# Mitochondria-enriched fraction from primary kidney podocytes of non-diabetic Lepr db/m control mice (1 to 282 of 2260)

Podocytes, the specialised epithelial cells that wrap the glomerular capillaries and form the kidney's filtration barrier, were isolated from male mice and grown in primary culture. A mitochondria-enriched fraction was then prepared, pooling material from several animals, and analysed by label-free mass spectrometry. The mice were Lepr db/m heterozygotes, which carry one mutant copy of the leptin receptor gene but stay lean and non-diabetic. They are the usual controls for db/db mice, a model of type 2 diabetes and diabetic kidney disease.

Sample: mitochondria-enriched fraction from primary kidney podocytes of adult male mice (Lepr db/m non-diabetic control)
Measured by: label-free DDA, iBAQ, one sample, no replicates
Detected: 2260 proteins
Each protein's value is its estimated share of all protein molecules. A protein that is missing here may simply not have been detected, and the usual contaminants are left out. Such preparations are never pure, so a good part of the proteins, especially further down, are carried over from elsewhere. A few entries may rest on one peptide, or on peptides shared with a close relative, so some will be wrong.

rank	symbol	protein id	name	share (ppm)
1	Atp5b	11947	ATP synthase, H+ transporting mitochondrial F1 complex, beta subunit	45000
2	Actb	P60710	Actin, cytoplasmic 1	35000
3	Atp5a1	11946	ATP synthase, H+ transporting, mitochondrial F1 complex, alpha subunit 1	30000
4	Acta2	P62737	Actin, aortic smooth muscle	30000
5	Actg1	P63260	Actin, cytoplasmic 2	24000
6	Slc25a5	P51881	ADP/ATP translocase 2	24000
7	Mdh2	P08249	Malate dehydrogenase, mitochondrial	19000
8	Idh2	P54071	Isocitrate dehydrogenase [NADP], mitochondrial	19000
9	Atp1a1	Q8VDN2	Sodium/potassium-transporting ATPase subunit alpha-1	18000
10	Atp1b1	P14094	Sodium/potassium-transporting ATPase subunit beta-1	16000
11	Aco2	Q99KI0	Aconitate hydratase, mitochondrial	15000
12	Atp5o	28080	ATP synthase, H+ transporting, mitochondrial F1 complex, O subunit	14000
13	Atp5l	27425	ATP synthase, H+ transporting, mitochondrial F0 complex, subunit G	14000
14	Uqcrc2	Q9DB77	Cytochrome b-c1 complex subunit 2, mitochondrial	13000
15	Cox4i1	P19783	Cytochrome c oxidase subunit 4 isoform 1, mitochondrial	12000
16	Slc25a3	Q8VEM8	Solute carrier family 25 member 3	11000
17	Cycs	P62897	Cytochrome c, somatic	10000
18	Got2	P05202	Aspartate aminotransferase, mitochondrial	9100
19	Atp5j2	57423	ATP synthase, H+ transporting, mitochondrial F0 complex, subunit F2	8900
20	Atp5h	71679	ATP synthase, H+ transporting, mitochondrial F0 complex, subunit D	8500
21	Acat1	Q8QZT1	Acetyl-CoA acetyltransferase, mitochondrial	8100
22	Uqcrc1	Q9CZ13	Cytochrome b-c1 complex subunit 1, mitochondrial	7800
23	COX2	17709	cytochrome c oxidase subunit II	7600
24	Etfb	Q9DCW4	Electron transfer flavoprotein subunit beta	7600
25	Cox6c	Q9CPQ1	Cytochrome c oxidase subunit 6C	7500
26	Vdac1	Q60932	Non-selective voltage-gated ion channel VDAC1	7500
27	Slc25a4	P48962	ADP/ATP translocase 1	7300
28	Atp5f1	11950	ATP synthase, H+ transporting, mitochondrial F0 complex, subunit B1	7200
29	Oxct1	Q9D0K2	Succinyl-CoA:3-ketoacid coenzyme A transferase 1, mitochondrial	7100
30	Etfa	Q99LC5	Electron transfer flavoprotein subunit alpha, mitochondrial	6900
31	Sod2	P09671	Superoxide dismutase [Mn], mitochondrial	6900
32	Cs	Q9CZU6	Citrate synthase, mitochondrial	6400
33	Atp5c1	11949	ATP synthase, H+ transporting, mitochondrial F1 complex, gamma polypeptide 1	6300
34	Ndufa4	Q62425	Cytochrome c oxidase subunit NDUFA4	6300
35	Uqcrb	Q9D855	Cytochrome b-c1 complex subunit 7	5900
36	Atp5k	11958	ATP synthase, H+ transporting, mitochondrial F1F0 complex, subunit E	5600
37	Aldh6a1	Q9EQ20	Methylmalonate-semialdehyde/malonate-semialdehyde dehydrogenase [acylating], mitochondrial	5500
38	Gatd3a	28295	DNA segment, Chr 10, Johns Hopkins University 81 expressed	5300
39	Acaa2	Q8BWT1	3-ketoacyl-CoA thiolase, mitochondrial	5200
40	Atp5e	67126	ATP synthase, H+ transporting, mitochondrial F1 complex, epsilon subunit	5200
41	Uqcrq	Q9CQ69	Cytochrome b-c1 complex subunit 8	4900
42	Vdac2	Q60930	Non-selective voltage-gated ion channel VDAC2	4900
43	Ndufb9	Q9CQJ8	NADH dehydrogenase [ubiquinone] 1 beta subcomplex subunit 9	4800
44	Acadl	P51174	Long-chain specific acyl-CoA dehydrogenase, mitochondrial	4800
45	Hadha	Q8BMS1	Trifunctional enzyme subunit alpha, mitochondrial	4700
46	Sdha	Q8K2B3	Succinate dehydrogenase [ubiquinone] flavoprotein subunit, mitochondrial	4700
47	Atp5md	66477	upregulated during skeletal muscle growth 5	4700
48	Uqcrfs1	Q9CR68	Cytochrome b-c1 complex subunit Rieske, mitochondrial	4500
49	Pdhb	Q9D051	Pyruvate dehydrogenase E1 component subunit beta, mitochondrial	4400
50	Cyc1	Q9D0M3	Cytochrome c1, heme protein, mitochondrial	4400
51	Ndufa12	Q7TMF3	NADH dehydrogenase [ubiquinone] 1 alpha subcomplex subunit 12	4400
52	Aldh2	P47738	Aldehyde dehydrogenase, mitochondrial	4400
53	Hspd1	P63038	60 kDa heat shock protein, mitochondrial	4400
54	Mgst3	Q9CPU4	Glutathione S-transferase 3, mitochondrial	4300
55	Actn4	P57780	Alpha-actinin-4	4200
56	Hadhb	Q99JY0	Trifunctional enzyme subunit beta, mitochondrial	4200
57	Dld	O08749	Dihydrolipoyl dehydrogenase, mitochondrial	4100
58	Prdx5	P99029	Peroxiredoxin-5, mitochondrial	4000
59	Ogdh	Q60597	2-oxoglutarate dehydrogenase complex component E1	4000
60	Hadh	Q61425	Hydroxyacyl-coenzyme A dehydrogenase, mitochondrial	3900
61	Nnt	Q61941	NAD(P) transhydrogenase, mitochondrial	3900
62	Suclg1	Q9WUM5	Succinate--CoA ligase [ADP/GDP-forming] subunit alpha, mitochondrial	3800
63	Sdhb	Q9CQA3	Succinate dehydrogenase [ubiquinone] iron-sulfur subunit, mitochondrial	3800
64	Fh1	14194	fumarate hydratase 1	3700
65	Ndufa7	Q9Z1P6	NADH dehydrogenase [ubiquinone] 1 alpha subcomplex subunit 7	3700
66	Echs1	Q8BH95	Enoyl-CoA hydratase, mitochondrial	3600
67	Cisd1	Q91WS0	CDGSH iron-sulfur domain-containing protein 1	3600
68	Bcat2	O35855	Branched-chain-amino-acid aminotransferase, mitochondrial	3400
69	Idh3a	Q9D6R2	Isocitrate dehydrogenase [NAD] subunit alpha, mitochondrial	3400
70	Immt	Q8CAQ8	MICOS complex subunit Mic60	3400
71	Mpc2	Q9D023	Mitochondrial pyruvate carrier 2	3300
72	Acadm	P45952	Medium-chain specific acyl-CoA dehydrogenase, mitochondrial	3300
73	Ndufs1	Q91VD9	NADH-ubiquinone oxidoreductase 75 kDa subunit, mitochondrial	3300
74	Cox6b1	P56391	Cytochrome c oxidase subunit 6B1	3100
75	Ndufa8	Q9DCJ5	NADH dehydrogenase [ubiquinone] 1 alpha subcomplex subunit 8	3000
76	Ndufv1	Q91YT0	NADH dehydrogenase [ubiquinone] flavoprotein 1, mitochondrial	3000
77	Pdha1	P35486	Pyruvate dehydrogenase E1 component subunit alpha, somatic form, mitochondrial	3000
78	Ndufb10	Q9DCS9	NADH dehydrogenase [ubiquinone] 1 beta subcomplex subunit 10	2900
79	Ndufa13	Q9ERS2	NADH dehydrogenase [ubiquinone] 1 alpha subcomplex subunit 13	2900
80	Ndufa5	Q9CPP6	NADH dehydrogenase [ubiquinone] 1 alpha subcomplex subunit 5	2800
81	Ndufa10	Q99LC3	NADH dehydrogenase [ubiquinone] 1 alpha subcomplex subunit 10, mitochondrial	2800
82	Hspa9	P38647	Stress-70 protein, mitochondrial	2800
83	Idh3b	170718	isocitrate dehydrogenase 3 (NAD+) beta	2700
84	Suclg2	Q9Z2I8	Succinate--CoA ligase [GDP-forming] subunit beta, mitochondrial	2600
85	Glud1	P26443	Glutamate dehydrogenase 1, mitochondrial	2600
86	Idh3g	P70404	Isocitrate dehydrogenase [NAD] subunit gamma 1, mitochondrial	2600
87	Ndufs2	Q91WD5	NADH dehydrogenase [ubiquinone] iron-sulfur protein 2, mitochondrial	2500
88	Dlst	Q9D2G2	Dihydrolipoyllysine-residue succinyltransferase component of 2-oxoglutarate dehydrogenase complex, mitochondrial	2500
89	Hsd17b10	O08756	3-hydroxyacyl-CoA dehydrogenase type-2	2400
90	Ivd	Q9JHI5	Isovaleryl-CoA dehydrogenase, mitochondrial	2400
91	Slc25a11	Q9CR62	Mitochondrial 2-oxoglutarate/malate carrier protein	2300
92	Tufm	Q8BFR5	Elongation factor Tu, mitochondrial	2300
93	Hibadh	Q99L13	3-hydroxyisobutyrate dehydrogenase, mitochondrial	2300
94	Sucla2	Q9Z2I9	Succinate--CoA ligase [ADP-forming] subunit beta, mitochondrial	2300
95	Vdac3	Q60931	Non-selective voltage-gated ion channel VDAC3	2300
96	Bdh1	Q80XN0	D-beta-hydroxybutyrate dehydrogenase, mitochondrial	2200
97	Aifm1	Q9Z0X1	Apoptosis-inducing factor 1, mitochondrial	2200
98	Acsm2	Q8K0L3	Acyl-coenzyme A synthetase ACSM2, mitochondrial	2200
99	Nipsnap2	O55126	Protein NipSnap homolog 2	2200
100	Micos13	Q8R404	MICOS complex subunit MIC13	2100
101	Ckmt1	P30275	Creatine kinase U-type, mitochondrial	2100
102	Ndufs5	Q99LY9	NADH dehydrogenase [ubiquinone] iron-sulfur protein 5	2100
103	Pecr	Q99MZ7	Peroxisomal trans-2-enoyl-CoA reductase	2100
104	Ndufs3	Q9DCT2	NADH dehydrogenase [ubiquinone] iron-sulfur protein 3, mitochondrial	2000
105	Hspe1	Q64433	10 kDa heat shock protein, mitochondrial	2000
106	Acadvl	P50544	Very long-chain specific acyl-CoA dehydrogenase, mitochondrial	2000
107	Atp5d	66043	ATP synthase, H+ transporting, mitochondrial F1 complex, delta subunit	2000
108	Chchd3	Q9CRB9	MICOS complex subunit Mic19	1900
109	Phb	18673	prohibitin	1900
110	Ndufs4	Q9CXZ1	NADH dehydrogenase [ubiquinone] iron-sulfur protein 4, mitochondrial	1900
111	Phb2	O35129	Prohibitin-2	1900
112	Prdx3	P20108	Thioredoxin-dependent peroxide reductase, mitochondrial	1800
113	Ak3	Q9WTP7	GTP:AMP phosphotransferase AK3, mitochondrial	1800
114	Uqcr10	Q8R1I1	Cytochrome b-c1 complex subunit 9	1800
115	Ndufa2	Q9CQ75	NADH dehydrogenase [ubiquinone] 1 alpha subcomplex subunit 2	1800
116	Ndufb7	Q9CR61	NADH dehydrogenase [ubiquinone] 1 beta subcomplex subunit 7	1800
117	Dlat	Q8BMF4	Dihydrolipoyllysine-residue acetyltransferase component of pyruvate dehydrogenase complex, mitochondrial	1800
118	Ndufa11	Q9D8B4	NADH dehydrogenase [ubiquinone] 1 alpha subcomplex subunit 11	1800
119	Pcca	Q91ZA3	Propionyl-CoA carboxylase alpha chain, mitochondrial	1800
120	Ndufa6	Q9CQZ5	NADH dehydrogenase [ubiquinone] 1 alpha subcomplex subunit 6	1800
121	Ndufb11	O09111	NADH dehydrogenase [ubiquinone] 1 beta subcomplex subunit 11, mitochondrial	1700
122	Acads	Q07417	Short-chain specific acyl-CoA dehydrogenase, mitochondrial	1700
123	Ndufa9	Q9DC69	NADH dehydrogenase [ubiquinone] 1 alpha subcomplex subunit 9, mitochondrial	1700
124	Atp5mpl	70257	RIKEN cDNA 2010107E04 gene	1600
125	Slc25a12	Q8BH59	Electrogenic aspartate/glutamate antiporter SLC25A12, mitochondrial	1600
126	Mrps36	66128	mitochondrial ribosomal protein S36	1600
127	Ndufb4	Q9CQC7	NADH dehydrogenase [ubiquinone] 1 beta subcomplex subunit 4	1600
128	Ndufb4c	100041273	predicted pseudogene 3244	1600
129	Ndufb4b	100042503	predicted gene 3873	1600
130	Hk1	P17710	Hexokinase-1	1600
131	Apoo	Q9DCZ4	MICOS complex subunit Mic26	1500
132	Ndufs7	Q9DC70	NADH dehydrogenase [ubiquinone] iron-sulfur protein 7, mitochondrial	1500
133	Sdhc	Q9CZB0	Succinate dehydrogenase cytochrome b560 subunit, mitochondrial	1400
134	Mpc1	P63030	Mitochondrial pyruvate carrier 1	1400
135	Pccb	Q99MN9	Propionyl-CoA carboxylase beta chain, mitochondrial	1400
136	Gm11100	102633458	predicted gene 11100	1400
137	Hist2h2aa1	Q6GSS7	Histone H2A type 2-A	1400
138	Hist2h2aa2	319192	histone cluster 2, H2aa2	1400
139	Hist2h2ac	319176	histone cluster 2, H2ac	1400
140	Dbt	P53395	Lipoamide acyltransferase component of branched-chain alpha-keto acid dehydrogenase complex, mitochondrial	1400
141	Acadsb	Q9DBL1	Short/branched chain specific acyl-CoA dehydrogenase, mitochondrial	1400
142	Ppia	P17742	Peptidyl-prolyl cis-trans isomerase A	1300
143	Gapdh	P16858	Glyceraldehyde-3-phosphate dehydrogenase	1300
144	C1qbp	O35658	Complement component 1 Q subcomponent-binding protein, mitochondrial	1300
145	Eci1	P42125	Enoyl-CoA delta isomerase 1, mitochondrial	1300
146	Oat	P29758	Ornithine aminotransferase, mitochondrial	1200
147	Decr1	Q9CQ62	2,4-dienoyl-CoA reductase [(3E)-enoyl-CoA-producing], mitochondrial	1200
148	Mrpl41	Q9CQN7	Large ribosomal subunit protein mL41	1200
149	Ndufb3	Q9CQZ6	NADH dehydrogenase [ubiquinone] 1 beta subcomplex subunit 3	1200
150	Mccc1	Q99MR8	Methylcrotonoyl-CoA carboxylase subunit alpha, mitochondrial	1100
151	Chdh	Q8BJ64	Choline dehydrogenase, mitochondrial	1100
152	Ndufb5	Q9CQH3	NADH dehydrogenase [ubiquinone] 1 beta subcomplex subunit 5, mitochondrial	1100
153	Etfdh	Q921G7	Electron transfer flavoprotein-ubiquinone oxidoreductase, mitochondrial	1100
154	Actbl2	Q8BFZ3	Beta-actin-like protein 2	1100
155	Mtch2	Q791V5	Mitochondrial carrier homolog 2	1100
156	COX1	17708	cytochrome c oxidase subunit I	1100
157	Tuba1b	P05213	Tubulin alpha-1B chain	1000
158	Ldhb	P16125	L-lactate dehydrogenase B chain	1000
159	Ndufb6	Q3UIU2	NADH dehydrogenase [ubiquinone] 1 beta subcomplex subunit 6	1000
160	Acss1	Q99NB1	Acetyl-coenzyme A synthetase 2-like, mitochondrial	1000
161	Tuba1a	P68369	Tubulin alpha-1A chain	1000
162	Fahd2a	Q3TC72	Oxaloacetate tautomerase Fahd2a, mitochondrial	1000
163	Acsl1	P41216	Long-chain-fatty-acid--CoA ligase 1	1000
164	Ndufa1	O35683	NADH dehydrogenase [ubiquinone] 1 alpha subcomplex subunit 1	1000
165	Cdh16	O88338	Cadherin-16	1000
166	Tuba1c	P68373	Tubulin alpha-1C chain	990
167	Hspa5	P20029	Endoplasmic reticulum chaperone BiP	980
168	Letm1	Q9Z2I0	Mitochondrial proton/calcium exchanger protein	980
169	Mccc2	Q3ULD5	Methylcrotonoyl-CoA carboxylase beta chain, mitochondrial	980
170	Eef1a1	P10126	Elongation factor 1-alpha 1	980
171	Tuba4a	P68368	Tubulin alpha-4A chain	970
172	Arpc4	P59999	Actin-related protein 2/3 complex subunit 4	960
173	Tubb5	P99024	Tubulin beta-5 chain	960
174	Cat	P24270	Catalase	950
175	Ndufc2	Q9CQ54	NADH dehydrogenase [ubiquinone] 1 subunit C2	900
176	Fahd1	Q8R0F8	Oxaloacetate tautomerase FAHD1, mitochondrial	890
177	Acox1	Q9R0H0	Peroxisomal acyl-coenzyme A oxidase 1	870
178	Sfxn3	Q91V61	Sideroflexin-3	860
179	Aldh4a1	Q8CHT0	Delta-1-pyrroline-5-carboxylate dehydrogenase, mitochondrial	860
180	Ndufv3	Q8BK30	NADH dehydrogenase [ubiquinone] flavoprotein 3, mitochondrial	860
181	Calr	P14211	Calreticulin	850
182	Ndufv2	Q9D6J6	NADH dehydrogenase [ubiquinone] flavoprotein 2, mitochondrial	840
183	Myh9	Q8VDD5	Myosin-9	830
184	Cpt1a	P97742	Carnitine O-palmitoyltransferase 1, liver isoform	830
185	Slc25a13	Q9QXX4	Electrogenic aspartate/glutamate antiporter SLC25A13, mitochondrial	830
186	Bphl	Q8R164	Serine hydrolase BPHL	830
187	Ndufs6	P52503	NADH dehydrogenase [ubiquinone] iron-sulfur protein 6, mitochondrial	830
188	Mdh1	P14152	Malate dehydrogenase, cytoplasmic	820
189	Samm50	Q8BGH2	Sorting and assembly machinery component 50 homolog	800
190	67247	67247	mitochondrial amidoxime reducing component 2	800
191	Acad8	Q9D7B6	Isobutyryl-CoA dehydrogenase, mitochondrial	800
192	Rida	P52760	2-iminobutanoate/2-iminopropanoate deaminase	790
193	Tubb4b	P68372	Tubulin beta-4B chain	790
194	Tubb2a	Q7TMM9	Tubulin beta-2A chain	790
195	Cox6a1	P43024	Cytochrome c oxidase subunit 6A1, mitochondrial	780
196	H2afz	51788	H2A histone family, member Z	770
197	Pdia3	P27773	Protein disulfide-isomerase A3	770
198	Ndufa3	Q9CQ91	NADH dehydrogenase [ubiquinone] 1 alpha subcomplex subunit 3	760
199	Gls	D3Z7P3	Glutaminase kidney isoform, mitochondrial	750
200	Bckdhb	Q6P3A8	2-oxoisovalerate dehydrogenase subunit beta, mitochondrial	740
201	Bckdha	P50136	2-oxoisovalerate dehydrogenase subunit alpha, mitochondrial	700
202	Auh	Q9JLZ3	Methylglutaconyl-CoA hydratase, mitochondrial	700
203	Acot13	Q9CQR4	Acyl-coenzyme A thioesterase 13	690
204	Bpnt1	Q9Z0S1	3'(2'),5'-bisphosphate nucleotidase 1	690
205	Gpx3	P46412	Glutathione peroxidase 3	680
206	Apool	Q78IK4	MICOS complex subunit Mic27	670
207	Tubb2b	Q9CWF2	Tubulin beta-2B chain	670
208	Nipsnap1	O55125	Protein NipSnap homolog 1	660
209	Cyb5r3	Q9DCN2	NADH-cytochrome b5 reductase 3	660
210	H2afv	77605	H2A histone family, member V	650
211	Hspa8	P63017	Heat shock cognate 71 kDa protein	650
212	Tubb4a	Q9D6F9	Tubulin beta-4A chain	640
213	Abat	P61922	4-aminobutyrate aminotransferase, mitochondrial	640
214	Slc12a1	P55014	Solute carrier family 12 member 1	640
215	Ppif	Q99KR7	Peptidyl-prolyl cis-trans isomerase F, mitochondrial	640
216	Actn1	Q7TPR4	Alpha-actinin-1	630
217	Tpi1	P17751	Triosephosphate isomerase	630
218	Fxyd2	Q04646	Sodium/potassium-transporting ATPase subunit gamma	620
219	Mmut	P16332	Methylmalonyl-CoA mutase, mitochondrial	600
220	Gstk1	Q9DCM2	Glutathione S-transferase kappa 1	600
221	Keg1	Q9DCY0	Glycine N-acyltransferase-like protein Keg1	600
222	Kyat3	Q71RI9	Kynurenine--oxoglutarate transaminase 3	600
223	Aldoa	P05064	Fructose-bisphosphate aldolase A	580
224	Ppa2	Q91VM9	Inorganic pyrophosphatase 2, mitochondrial	560
225	Eno1	P17182	Alpha-enolase	560
226	Ppib	P24369	Peptidyl-prolyl cis-trans isomerase B	550
227	Eno1b	433182	enolase 1B, retrotransposed	550
228	H3f3b	15081	H3 histone, family 3B	550
229	H3f3c	625328	H3 histone, family 3C	550
230	H3f3a	15078	H3 histone, family 3A	550
231	Mtx2	O88441	Metaxin-2	540
232	Atpif1	11983	ATPase inhibitory factor 1	540
233	Ech1	O35459	Delta(3,5)-Delta(2,4)-dienoyl-CoA isomerase, mitochondrial	530
234	Hsd11b2	P51661	11-beta-hydroxysteroid dehydrogenase type 2	520
235	Cox5a	P12787	Cytochrome c oxidase subunit 5A, mitochondrial	520
236	Dpp4	P28843	Dipeptidyl peptidase 4	520
237	Slc25a35	Q5SWT3	Solute carrier family 25 member 35	510
238	Dhrs4	Q99LB2	Dehydrogenase/reductase SDR family member 4	510
239	Ctsd	P18242	Cathepsin D	510
240	Acot9	Q9R0X4	Acyl-coenzyme A thioesterase 9, mitochondrial	510
241	Clybl	Q8R4N0	Citramalyl-CoA lyase, mitochondrial	490
242	Nme2	Q01768	Nucleoside diphosphate kinase B	490
243	P4hb	P09103	Protein disulfide-isomerase	490
244	Ldhd	Q7TNG8	Probable D-lactate dehydrogenase, mitochondrial	490
245	Chchd6	Q91VN4	MICOS complex subunit Mic25	480
246	Cpt2	P52825	Carnitine O-palmitoyltransferase 2, mitochondrial	480
247	Ehhadh	Q9DBM2	Peroxisomal bifunctional enzyme	480
248	Ehd3	Q9QXY6	EH domain-containing protein 3	470
249	Tubb6	Q922F4	Tubulin beta-6 chain	470
250	Anxa2	P07356	Annexin A2	470
251	Rab1a	P62821	Ras-related protein Rab-1A	460
252	Fam162a	Q9D6U8	Protein FAM162A	460
253	Gcdh	Q60759	Glutaryl-CoA dehydrogenase, mitochondrial	460
254	Sod1	P08228	Superoxide dismutase [Cu-Zn]	450
255	Hsp90b1	P08113	Endoplasmin	450
256	Bsnd	Q8VIM4	Barttin	450
257	Ndufs8	Q8K3J1	NADH dehydrogenase [ubiquinone] iron-sulfur protein 8, mitochondrial	440
258	Agk	Q9ESW4	Acylglycerol kinase, mitochondrial	440
259	Fis1	Q9CQ92	Mitochondrial fission 1 protein	440
260	Ak2	Q9WTP6	Adenylate kinase 2, mitochondrial	440
261	Prdx1	P35700	Peroxiredoxin-1	420
262	Rab14	Q91V41	Ras-related protein Rab-14	420
263	Hmgcl	P38060	Hydroxymethylglutaryl-CoA lyase, mitochondrial	420
264	Ywhaz	P63101	14-3-3 protein zeta/delta	410
265	Gpx1	P11352	Glutathione peroxidase 1	410
266	Hist1h3a	360198	histone cluster 1, H3a	410
267	Hist1h3g	97908	histone cluster 1, H3g	410
268	Hist1h3h	319152	histone cluster 1, H3h	410
269	Hist1h3i	319153	histone cluster 1, H3i	410
270	Actr2	P61161	Actin-related protein 2	410
271	Tmem68	Q9D850	DGAT1/2-independent enzyme synthesizing storage lipids	410
272	Pcx	18563	pyruvate carboxylase	400
273	Clic5	Q8BXK9	Chloride intracellular channel protein 5	400
274	Me3	Q8BMF3	NADP-dependent malic enzyme, mitochondrial	400
275	Pkm	P52480	Pyruvate kinase PKM	400
276	Mavs	Q8VCF0	Mitochondrial antiviral-signaling protein	400
277	Nudt19	P11930	Acyl-coenzyme A diphosphatase NUDT19	400
278	Cbr4	Q91VT4	3-oxoacyl-[acyl-carrier-protein] reductase	390
279	Glyat	Q91XE0	Glycine N-acyltransferase	390
280	Lrpprc	Q6PB66	Leucine-rich PPR motif-containing protein, mitochondrial	390
281	Rab15	Q8K386	Ras-related protein Rab-15	390
282	Enpep	P16406	Glutamyl aminopeptidase	380

Oxidative phosphorylation dominates the top of the list, with ATP synthase F1 and F0 subunits, complex III and IV subunits, the ADP/ATP translocases and cytochrome c, followed by TCA cycle and fatty acid oxidation enzymes such as malate dehydrogenase, aconitase, citrate synthase and the trifunctional enzyme. Cytoplasmic actins and the plasma-membrane Na+/K+-ATPase subunits also rank near the top. This shows the fraction is an enrichment rather than pure mitochondria, and it carries cytoskeletal and cell-surface membrane material.